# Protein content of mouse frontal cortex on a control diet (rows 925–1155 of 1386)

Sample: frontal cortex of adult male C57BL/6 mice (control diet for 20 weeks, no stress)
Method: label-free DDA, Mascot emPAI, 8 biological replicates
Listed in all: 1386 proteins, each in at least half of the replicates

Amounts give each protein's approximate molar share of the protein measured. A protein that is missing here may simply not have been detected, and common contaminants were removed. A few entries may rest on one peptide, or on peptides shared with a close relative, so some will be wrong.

| Rank | Gene name | Description | Share (%) | Seen in |
| --- | --- | --- | --- | --- |
| 925 | Rap1gap | Rap1 GTPase-activating protein 1 | 0.015 | 8/8 |
| 926 | Dctn1 | Dynactin subunit 1 | 0.015 | 8/8 |
| 927 | Tppp3 | Tubulin polymerization-promoting protein family member 3 | 0.015 | 4/8 |
| 928 | Tbcb | Tubulin-folding cofactor B | 0.015 | 8/8 |
| 929 | Dync1i1 | Cytoplasmic dynein 1 intermediate chain 1 | 0.015 | 8/8 |
| 930 | Cops2 | COP9 signalosome complex subunit 2 | 0.015 | 7/8 |
| 931 | Vgf | Neurosecretory protein VGF | 0.015 | 8/8 |
| 932 | Yars1 | Tyrosine--tRNA ligase, cytoplasmic | 0.015 | 8/8 |
| 933 | Nceh1 | Neutral cholesterol ester hydrolase 1 | 0.015 | 8/8 |
| 934 | Ntm | Neurotrimin | 0.015 | 6/8 |
| 935 | Acsf2 | Medium-chain acyl-CoA ligase ACSF2, mitochondrial | 0.015 | 8/8 |
| 936 | Ctnna2 | Catenin alpha-2 | 0.015 | 8/8 |
| 937 | Gria2 | Glutamate receptor 2 | 0.015 | 8/8 |
| 938 | Anp32a | Acidic leucine-rich nuclear phosphoprotein 32 family member A | 0.015 | 8/8 |
| 939 | Map4 | Microtubule-associated protein 4 | 0.015 | 8/8 |
| 940 | Capns1 | Calpain small subunit 1 | 0.015 | 8/8 |
| 941 | Pcbp3 | Poly(rC)-binding protein 3 | 0.015 | 4/8 |
| 942 | Gphn | Gephyrin | 0.014 | 8/8 |
| 943 | Wbp2 | WW domain-binding protein 2 | 0.014 | 6/8 |
| 944 | Prnp | Major prion protein | 0.014 | 7/8 |
| 945 | Tpd52 | Tumor protein D52 | 0.014 | 6/8 |
| 946 | Omg | Oligodendrocyte-myelin glycoprotein | 0.014 | 8/8 |
| 947 | Ank2 | Ankyrin-2 | 0.014 | 8/8 |
| 948 | Mrpl22 | Large ribosomal subunit protein uL22m | 0.014 | 6/8 |
| 949 | Crk | Adapter molecule crk | 0.014 | 8/8 |
| 950 | Sh3glb2 | Endophilin-B2 | 0.014 | 8/8 |
| 951 | Fbxo2 | F-box only protein 2 | 0.014 | 8/8 |
| 952 | Dync1li2 | Cytoplasmic dynein 1 light intermediate chain 2 | 0.014 | 8/8 |
| 953 | Icam5 | Intercellular adhesion molecule 5 | 0.014 | 8/8 |
| 954 | Slc4a10 | Sodium-driven chloride bicarbonate exchanger | 0.014 | 8/8 |
| 955 | Coq9 | Ubiquinone biosynthesis protein COQ9, mitochondrial | 0.014 | 6/8 |
| 956 | Dclk1 | Serine/threonine-protein kinase DCLK1 | 0.014 | 7/8 |
| 957 | Smap | Small acidic protein | 0.014 | 5/8 |
| 958 | Scn1b | Sodium channel regulatory subunit beta-1 | 0.014 | 6/8 |
| 959 | Setd7 | Histone-lysine N-methyltransferase SETD7 | 0.014 | 8/8 |
| 960 | Psmb7 | Proteasome subunit beta type-7 | 0.014 | 8/8 |
| 961 | Atf1 | Cyclic AMP-dependent transcription factor ATF-1 | 0.014 | 8/8 |
| 962 | Myog | Myogenin | 0.014 | 6/8 |
| 963 | Cops7a | COP9 signalosome complex subunit 7a | 0.013 | 6/8 |
| 964 | Hspa1a | Heat shock 70 kDa protein 1A | 0.013 | 4/8 |
| 965 | Cops4 | COP9 signalosome complex subunit 4 | 0.013 | 8/8 |
| 966 | Dars1 | Aspartate--tRNA ligase, cytoplasmic | 0.013 | 7/8 |
| 967 | Acot13 | Acyl-coenzyme A thioesterase 13 | 0.013 | 4/8 |
| 968 | Opalin | Opalin | 0.013 | 4/8 |
| 969 | Chchd2 | Coiled-coil-helix-coiled-coil-helix domain-containing protein 2 | 0.013 | 4/8 |
| 970 | Flot2 | Flotillin-2 | 0.013 | 6/8 |
| 971 | mt-Co3 | Cytochrome c oxidase subunit 3 | 0.013 | 7/8 |
| 972 | Rps3a | Small ribosomal subunit protein eS1 | 0.013 | 7/8 |
| 973 | Mtx2 | Metaxin-2 | 0.013 | 7/8 |
| 974 | Ppm1h | Protein phosphatase 1H | 0.013 | 8/8 |
| 975 | Rps14 | Small ribosomal subunit protein uS11 | 0.013 | 4/8 |
| 976 | Rpl7 | Large ribosomal subunit protein uL30 | 0.013 | 6/8 |
| 977 | Ndrg3 | Protein NDRG3 | 0.013 | 6/8 |
| 978 | Paics | Bifunctional phosphoribosylaminoimidazole carboxylase/phosphoribosylaminoimidazole succinocarboxamide synthetase | 0.013 | 8/8 |
| 979 | Mtch2 | Mitochondrial carrier homolog 2 | 0.013 | 4/8 |
| 980 | Ap1m1 | AP-1 complex subunit mu-1 | 0.013 | 6/8 |
| 981 | Nap1l4 | Nucleosome assembly protein 1-like 4 | 0.013 | 5/8 |
| 982 | Pabpc1 | Polyadenylate-binding protein 1 | 0.013 | 8/8 |
| 983 | Lrrc57 | Leucine-rich repeat-containing protein 57 | 0.013 | 6/8 |
| 984 | Rpl17 | Large ribosomal subunit protein uL22 | 0.013 | 5/8 |
| 985 | Iars2 | Isoleucine--tRNA ligase, mitochondrial | 0.013 | 8/8 |
| 986 | Pnp | Purine nucleoside phosphorylase | 0.013 | 6/8 |
| 987 | Tmed2 | Transmembrane emp24 domain-containing protein 2 | 0.013 | 4/8 |
| 988 | Gja1 | Gap junction alpha-1 protein | 0.013 | 8/8 |
| 989 | Cd47 | Leukocyte surface antigen CD47 | 0.013 | 8/8 |
| 990 | Bcat1 | Branched-chain-amino-acid aminotransferase, cytosolic | 0.013 | 8/8 |
| 991 | Cyria | CYFIP-related Rac1 interactor A | 0.013 | 6/8 |
| 992 | Tmx4 | Thioredoxin-related transmembrane protein 4 | 0.013 | 7/8 |
| 993 | Khsrp | Far upstream element-binding protein 2 | 0.013 | 8/8 |
| 994 | Srsf1 | Serine/arginine-rich splicing factor 1 | 0.013 | 5/8 |
| 995 | Celf2 | CUGBP Elav-like family member 2 | 0.012 | 8/8 |
| 996 | Alg2 | Alpha-1,3/1,6-mannosyltransferase ALG2 | 0.012 | 8/8 |
| 997 | Appl1 | DCC-interacting protein 13-alpha | 0.012 | 8/8 |
| 998 | Stam | Signal transducing adapter molecule 1 | 0.012 | 7/8 |
| 999 | Rap1gap2 | Rap1 GTPase-activating protein 2 | 0.012 | 8/8 |
| 1000 | Snx1 | Sorting nexin-1 | 0.012 | 8/8 |
| 1001 | Psmc6 | 26S proteasome regulatory subunit 10B | 0.012 | 6/8 |
| 1002 | Th | Tyrosine 3-monooxygenase | 0.012 | 6/8 |
| 1003 | Nol3 | Nucleolar protein 3 | 0.012 | 4/8 |
| 1004 | Chp1 | Calcineurin B homologous protein 1 | 0.012 | 5/8 |
| 1005 | Dync1i2 | Cytoplasmic dynein 1 intermediate chain 2 | 0.012 | 7/8 |
| 1006 | Psd3 | PH and SEC7 domain-containing protein 3 | 0.012 | 8/8 |
| 1007 | Sgip1 | SH3-containing GRB2-like protein 3-interacting protein 1 | 0.012 | 8/8 |
| 1008 | Snap47 | Synaptosomal-associated protein 47 | 0.012 | 6/8 |
| 1009 | Arg1 | Arginase-1 | 0.012 | 8/8 |
| 1010 | Mcu | Calcium uniporter protein, mitochondrial | 0.012 | 8/8 |
| 1011 | Septin2 | Septin-2 | 0.012 | 5/8 |
| 1012 | Lingo1 | Leucine-rich repeat and immunoglobulin-like domain-containing nogo receptor-interacting protein 1 | 0.012 | 8/8 |
| 1013 | Acp1 | Low molecular weight phosphotyrosine protein phosphatase | 0.011 | 4/8 |
| 1014 | Ube2o | (E3-independent) E2 ubiquitin-conjugating enzyme UBE2O | 0.011 | 8/8 |
| 1015 | Gpr158 | Probable G-protein coupled receptor 158 | 0.011 | 8/8 |
| 1016 | Grpel1 | GrpE protein homolog 1, mitochondrial | 0.011 | 5/8 |
| 1017 | Ddc | Aromatic-L-amino-acid decarboxylase | 0.011 | 7/8 |
| 1018 | Ipo5 | Importin-5 | 0.011 | 8/8 |
| 1019 | Vat1 | Synaptic vesicle membrane protein VAT-1 homolog | 0.011 | 6/8 |
| 1020 | Prkar1a | cAMP-dependent protein kinase type I-alpha regulatory subunit | 0.011 | 6/8 |
| 1021 | Pin1 | Peptidyl-prolyl cis-trans isomerase NIMA-interacting 1 | 0.011 | 4/8 |
| 1022 | Sugt1 | Protein SGT1 homolog | 0.011 | 6/8 |
| 1023 | Ezr | Ezrin | 0.011 | 5/8 |
| 1024 | Praf2 | PRA1 family protein 2 | 0.011 | 4/8 |
| 1025 | Pcyox1 | Prenylcysteine oxidase 1 | 0.011 | 8/8 |
| 1026 | Prmt1 | Protein arginine N-methyltransferase 1 | 0.011 | 7/8 |
| 1027 | Map2k6 | Dual specificity mitogen-activated protein kinase kinase 6 | 0.011 | 8/8 |
| 1028 | Acsbg1 | Long-chain-fatty-acid--CoA ligase ACSBG1 | 0.011 | 8/8 |
| 1029 | Slc32a1 | Vesicular inhibitory amino acid transporter | 0.011 | 8/8 |
| 1030 | Hibch | 3-hydroxyisobutyryl-CoA hydrolase, mitochondrial | 0.011 | 6/8 |
| 1031 | Dlg4 | Disks large homolog 4 | 0.011 | 7/8 |
| 1032 | Grn | Progranulin | 0.011 | 7/8 |
| 1033 | Fbxl16 | F-box/LRR-repeat protein 16 | 0.01 | 6/8 |
| 1034 | Tiprl | TIP41-like protein | 0.01 | 6/8 |
| 1035 | Dctn5 | Dynactin subunit 5 | 0.01 | 4/8 |
| 1036 | Ptpn11 | Tyrosine-protein phosphatase non-receptor type 11 | 0.01 | 7/8 |
| 1037 | Wdr7 | WD repeat-containing protein 7 | 0.01 | 8/8 |
| 1038 | Arf6 | ADP-ribosylation factor 6 | 0.01 | 4/8 |
| 1039 | Slc1a4 | Neutral amino acid transporter A | 0.01 | 4/8 |
| 1040 | Maob | Amine oxidase [flavin-containing] B | 0.01 | 7/8 |
| 1041 | Ganab | Neutral alpha-glucosidase AB | 0.01 | 8/8 |
| 1042 | Abi1 | Abl interactor 1 | 0.01 | 6/8 |
| 1043 | Dmxl2 | DmX-like protein 2 | 0.01 | 8/8 |
| 1044 | Ccny | Cyclin-Y | 0.01 | 6/8 |
| 1045 | Ist1 | IST1 homolog | 0.01 | 8/8 |
| 1046 | Por | NADPH--cytochrome P450 reductase | 0.0099 | 8/8 |
| 1047 | Adrm1 | Proteasomal ubiquitin receptor ADRM1 | 0.0099 | 8/8 |
| 1048 | Creb5 | Cyclic AMP-responsive element-binding protein 5 | 0.0099 | 8/8 |
| 1049 | Stk39 | STE20/SPS1-related proline-alanine-rich protein kinase | 0.0099 | 8/8 |
| 1050 | Homer1 | Homer protein homolog 1 | 0.0099 | 5/8 |
| 1051 | Nucb1 | Nucleobindin-1 | 0.0098 | 6/8 |
| 1052 | Clvs1 | Clavesin-1 | 0.0098 | 7/8 |
| 1053 | Gnas | Guanine nucleotide-binding protein G(s) subunit alpha isoforms XLas | 0.0098 | 8/8 |
| 1054 | Gdap1 | Ganglioside-induced differentiation-associated protein 1 | 0.0098 | 6/8 |
| 1055 | Nckap1 | Nck-associated protein 1 | 0.0098 | 8/8 |
| 1056 | Tf | Serotransferrin | 0.0097 | 6/8 |
| 1057 | Pls3 | Plastin-3 | 0.0097 | 8/8 |
| 1058 | Ssb | Lupus La protein homolog | 0.0096 | 6/8 |
| 1059 | Fn3krp | Ketosamine-3-kinase | 0.0095 | 6/8 |
| 1060 | Camk1d | Calcium/calmodulin-dependent protein kinase type 1D | 0.0095 | 4/8 |
| 1061 | Bcap31 | B-cell receptor-associated protein 31 | 0.0095 | 5/8 |
| 1062 | Nefh | Neurofilament heavy polypeptide | 0.0095 | 8/8 |
| 1063 | Kbtbd11 | Kelch repeat and BTB domain-containing protein 11 | 0.0095 | 8/8 |
| 1064 | Prkar1b | cAMP-dependent protein kinase type I-beta regulatory subunit | 0.0095 | 5/8 |
| 1065 | Fkbp4 | Peptidyl-prolyl cis-trans isomerase FKBP4 | 0.0095 | 8/8 |
| 1066 | Olfm1 | Noelin | 0.0095 | 7/8 |
| 1067 | Phactr1 | Phosphatase and actin regulator 1 | 0.0094 | 5/8 |
| 1068 | Chgb | Secretogranin-1 | 0.0093 | 8/8 |
| 1069 | Add3 | Gamma-adducin | 0.0092 | 8/8 |
| 1070 | Slc4a4 | Electrogenic sodium bicarbonate cotransporter 1 | 0.0092 | 8/8 |
| 1071 | Tecr | Very-long-chain enoyl-CoA reductase | 0.0091 | 6/8 |
| 1072 | Chordc1 | Cysteine and histidine-rich domain-containing protein 1 | 0.0091 | 5/8 |
| 1073 | Gatd1 | Glutamine amidotransferase-like class 1 domain-containing protein 1 | 0.009 | 4/8 |
| 1074 | Cacng8 | Voltage-dependent calcium channel gamma-8 subunit | 0.009 | 6/8 |
| 1075 | Sord | Sorbitol dehydrogenase | 0.009 | 6/8 |
| 1076 | Clpp | ATP-dependent Clp protease proteolytic subunit, mitochondrial | 0.009 | 5/8 |
| 1077 | Pcca | Propionyl-CoA carboxylase alpha chain, mitochondrial | 0.0089 | 7/8 |
| 1078 | Adam23 | Disintegrin and metalloproteinase domain-containing protein 23 | 0.0089 | 7/8 |
| 1079 | Penk | Proenkephalin-A | 0.0089 | 5/8 |
| 1080 | Plcxd3 | PI-PLC X domain-containing protein 3 | 0.0089 | 6/8 |
| 1081 | Hmox2 | Heme oxygenase 2 | 0.0088 | 6/8 |
| 1082 | Rps9 | Small ribosomal subunit protein uS4 | 0.0088 | 4/8 |
| 1083 | Ybx1 | Y-box-binding protein 1 | 0.0088 | 6/8 |
| 1084 | Psmb3 | Proteasome subunit beta type-3 | 0.0087 | 4/8 |
| 1085 | Rdx | Radixin | 0.0087 | 6/8 |
| 1086 | Ranbp3 | Ran-binding protein 3 | 0.0086 | 8/8 |
| 1087 | Prxl2a | Peroxiredoxin-like 2A | 0.0086 | 4/8 |
| 1088 | Ptpn5 | Tyrosine-protein phosphatase non-receptor type 5 | 0.0085 | 7/8 |
| 1089 | Slc16a1 | Monocarboxylate transporter 1 | 0.0084 | 7/8 |
| 1090 | Gorasp2 | Golgi reassembly-stacking protein 2 | 0.0084 | 5/8 |
| 1091 | Kcna2 | Potassium voltage-gated channel subfamily A member 2 | 0.0084 | 7/8 |
| 1092 | Twf2 | Twinfilin-2 | 0.0083 | 5/8 |
| 1093 | Apmap | Adipocyte plasma membrane-associated protein | 0.0083 | 7/8 |
| 1094 | Cse1l | Exportin-2 | 0.0083 | 7/8 |
| 1095 | Sae1 | SUMO-activating enzyme subunit 1 | 0.0083 | 6/8 |
| 1096 | mt-Nd2 | NADH-ubiquinone oxidoreductase chain 2 | 0.0083 | 6/8 |
| 1097 | Gltp | Glycolipid transfer protein | 0.0082 | 4/8 |
| 1098 | Sh3gl3 | Endophilin-A3 | 0.0082 | 6/8 |
| 1099 | Them6 | Protein THEM6 | 0.0082 | 4/8 |
| 1100 | Agk | Acylglycerol kinase, mitochondrial | 0.0082 | 7/8 |
| 1101 | Abr | Active breakpoint cluster region-related protein | 0.0082 | 6/8 |
| 1102 | Mpst | 3-mercaptopyruvate sulfurtransferase | 0.0082 | 5/8 |
| 1103 | Lonp1 | Lon protease homolog, mitochondrial | 0.0082 | 8/8 |
| 1104 | Eif4e | Eukaryotic translation initiation factor 4E | 0.0082 | 4/8 |
| 1105 | Slc6a1 | Sodium- and chloride-dependent GABA transporter 1 | 0.0081 | 7/8 |
| 1106 | Acaa2 | 3-ketoacyl-CoA thiolase, mitochondrial | 0.0081 | 6/8 |
| 1107 | Psmc2 | 26S proteasome regulatory subunit 7 | 0.0081 | 6/8 |
| 1108 | Tmem30a | Cell cycle control protein 50A | 0.0081 | 6/8 |
| 1109 | Ttyh1 | Protein tweety homolog 1 | 0.0081 | 8/8 |
| 1110 | Nucb2 | Nucleobindin-2 | 0.0081 | 8/8 |
| 1111 | Trap1 | Heat shock protein 75 kDa, mitochondrial | 0.008 | 7/8 |
| 1112 | Pdcd10 | Programmed cell death protein 10 | 0.008 | 4/8 |
| 1113 | Pacs1 | Phosphofurin acidic cluster sorting protein 1 | 0.0079 | 8/8 |
| 1114 | Slc25a51 | Mitochondrial nicotinamide adenine dinucleotide transporter SLC25A51 | 0.0078 | 5/8 |
| 1115 | Prl3c1 | Prolactin-3C1 | 0.0078 | 4/8 |
| 1116 | Ppp2r5e | Serine/threonine-protein phosphatase 2A 56 kDa regulatory subunit epsilon isoform | 0.0078 | 4/8 |
| 1117 | Hmgcl | Hydroxymethylglutaryl-CoA lyase, mitochondrial | 0.0078 | 4/8 |
| 1118 | Slc25a38 | Mitochondrial glycine transporter | 0.0078 | 5/8 |
| 1119 | Hnrnpc | Heterogeneous nuclear ribonucleoproteins C1/C2 | 0.0077 | 5/8 |
| 1120 | Rpn1 | Dolichyl-diphosphooligosaccharide--protein glycosyltransferase subunit 1 | 0.0077 | 6/8 |
| 1121 | Tmed9 | Transmembrane emp24 domain-containing protein 9 | 0.0076 | 4/8 |
| 1122 | Scamp5 | Secretory carrier-associated membrane protein 5 | 0.0076 | 4/8 |
| 1123 | Etfdh | Electron transfer flavoprotein-ubiquinone oxidoreductase, mitochondrial | 0.0075 | 8/8 |
| 1124 | Mapk8 | Mitogen-activated protein kinase 8 | 0.0074 | 6/8 |
| 1125 | Ubqln2 | Ubiquilin-2 | 0.0074 | 7/8 |
| 1126 | Dnaja1 | DnaJ homolog subfamily A member 1 | 0.0074 | 6/8 |
| 1127 | Pcyt2 | Ethanolamine-phosphate cytidylyltransferase | 0.0074 | 6/8 |
| 1128 | Lrpap1 | Alpha-2-macroglobulin receptor-associated protein | 0.0073 | 6/8 |
| 1129 | Gucy1b1 | Guanylate cyclase soluble subunit beta-1 | 0.0073 | 7/8 |
| 1130 | Ngef | Ephexin-1 | 0.0073 | 6/8 |
| 1131 | Adam22 | Disintegrin and metalloproteinase domain-containing protein 22 | 0.0073 | 8/8 |
| 1132 | Nptxr | Neuronal pentraxin receptor | 0.0073 | 7/8 |
| 1133 | Pgd | 6-phosphogluconate dehydrogenase, decarboxylating | 0.0073 | 8/8 |
| 1134 | Gpr37l1 | G-protein coupled receptor 37-like 1 | 0.0072 | 8/8 |
| 1135 | G3bp2 | Ras GTPase-activating protein-binding protein 2 | 0.0072 | 8/8 |
| 1136 | Katnal1 | Katanin p60 ATPase-containing subunit A-like 1 | 0.0072 | 8/8 |
| 1137 | Pld3 | 5'-3' exonuclease PLD3 | 0.0072 | 8/8 |
| 1138 | B4galnt2 | Beta-1,4 N-acetylgalactosaminyltransferase 2 | 0.0072 | 8/8 |
| 1139 | Hyou1 | Hypoxia up-regulated protein 1 | 0.0072 | 7/8 |
| 1140 | Kif5c | Kinesin heavy chain isoform 5C | 0.0071 | 5/8 |
| 1141 | Aldh1b1 | Aldehyde dehydrogenase X, mitochondrial | 0.0071 | 7/8 |
| 1142 | Mpp6 | MAGUK p55 subfamily member 6 | 0.0071 | 5/8 |
| 1143 | Wasl | Actin nucleation-promoting factor WASL | 0.0071 | 7/8 |
| 1144 | Prep | Prolyl endopeptidase | 0.0071 | 8/8 |
| 1145 | Ncan | Neurocan core protein | 0.0071 | 8/8 |
| 1146 | Nfu1 | NFU1 iron-sulfur cluster scaffold homolog, mitochondrial | 0.007 | 4/8 |
| 1147 | Eif2s1 | Eukaryotic translation initiation factor 2 subunit 1 | 0.007 | 5/8 |
| 1148 | Lrpprc | Leucine-rich PPR motif-containing protein, mitochondrial | 0.0069 | 8/8 |
| 1149 | Rgs7bp | Regulator of G-protein signaling 7-binding protein | 0.0069 | 4/8 |
| 1150 | Plpbp | Pyridoxal phosphate homeostasis protein | 0.0069 | 4/8 |
| 1151 | Psmc1 | 26S proteasome regulatory subunit 4 | 0.0068 | 6/8 |
| 1152 | Gsn | Gelsolin | 0.0068 | 8/8 |
| 1153 | Cfap36 | Cilia- and flagella-associated protein 36 | 0.0067 | 5/8 |
| 1154 | Pef1 | Peflin | 0.0067 | 4/8 |
| 1155 | Stx7 | Syntaxin-7 | 0.0067 | 4/8 |